**sup-46 RRM domain-containing protein, Caenorhabditis elegans [Q9XVS2]**

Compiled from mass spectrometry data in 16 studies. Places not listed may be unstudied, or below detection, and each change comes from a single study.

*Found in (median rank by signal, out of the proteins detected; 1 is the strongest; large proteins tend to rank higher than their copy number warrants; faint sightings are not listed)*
- adult worm: rank 290 of 2100 (1 study)
- gonad: rank 500 of 2500 (1 study)
- whole organism: rank 810 of 4500 (5 studies, 530 to 1600)
- young adult: rank 810 of 3000 (2 studies, 650 to 980)
- whole animal: rank 1100 of 4700 (4 studies, 1000 to 1300)
- embryo: rank 1200 of 1900 (1 study)
- intestine: rank 1400 of 2100 (1 study)

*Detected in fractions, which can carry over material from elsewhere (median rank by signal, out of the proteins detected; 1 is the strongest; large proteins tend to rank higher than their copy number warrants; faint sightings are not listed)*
- whole-animal lysate, insoluble fraction: rank 140 of 2700 (1 study)
- whole-animal lysate, soluble fraction: rank 370 of 4000 (1 study)
- whole animal, insoluble fraction: rank 820 of 3900 (1 study)

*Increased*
- day 6 vs day 0, wild type — insoluble protein aggregates from Caenorhabditis elegans — 2.7x (n=3)

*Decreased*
- added Sip1 vs no added chaperone — insoluble fraction of lysate from non-synchronized hsp-17 deletion Caenorhabditis elegans heated at 37 °C — 1.6x (n=4)

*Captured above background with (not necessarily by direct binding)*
- UV-crosslinked vs non-crosslinked oligo(dT) capture, vhl-1(ok161) mutant — oligo(dT) pull-downs from young adult vhl-1(ok161) mutant Caenorhabditis elegans worms — 15x (n=2)

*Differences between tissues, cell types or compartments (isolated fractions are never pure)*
- gonad vs intestine, single-worm tissue — Caenorhabditis elegans — 8.5x higher (n=6)
- gonad vs intestine, tissue pooled from five worms — Caenorhabditis elegans — 3.8x higher (n=4)
- gonad vs intestine — Caenorhabditis elegans — 12x higher (n=3)